## Fbxw7 knockout versus wild-type mouse mIMCD3 inner medullary collecting duct cells: whole-cell proteome

FBW7, encoded by Fbxw7, is the substrate-recognition subunit of the SCF E3 ubiquitin ligase. It marks proteins such as SOX9, MYC, cyclin E and SREBP1 for degradation. Kidney-specific deletion of Fbxw7 in mice produces a nephronophthisis-like disease with corticomedullary cysts and fibrosis. Here Fbxw7 was disrupted by CRISPR-Cas9 in a mouse collecting duct cell line, and two single-cell knockout clones were compared with parental cells and an empty-vector pool.

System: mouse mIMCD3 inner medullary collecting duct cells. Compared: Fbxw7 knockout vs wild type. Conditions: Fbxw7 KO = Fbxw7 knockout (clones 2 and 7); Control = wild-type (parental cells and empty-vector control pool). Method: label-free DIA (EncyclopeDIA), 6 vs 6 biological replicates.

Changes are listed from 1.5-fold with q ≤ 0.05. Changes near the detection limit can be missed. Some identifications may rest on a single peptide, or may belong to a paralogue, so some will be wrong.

Of 4705 proteins tested, 4 were higher and 2 lower in “Fbxw7 KO” than in “Control”.

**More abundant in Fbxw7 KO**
- Plekhg3	1.7×, 5/6 agree
- Scd1	1.6×, 4/4 agree
- Podxl	1.5×, 6/6 agree
- Rab5a	1.5×, 5/6 agree

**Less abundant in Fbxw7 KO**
- Ifitm3	1.6×, 6/6 agree
- Rrad	1.5×, 6/6 agree

Few proteins moved, and none by more than about twofold. The rise in the lipid desaturase SCD1 may reflect stabilisation of SREBP1, a known FBW7 substrate, in line with increased fatty acid metabolism. The knockouts are two separate single-cell clones, while the controls are uncloned populations, so some differences may be clonal rather than due to FBW7 loss.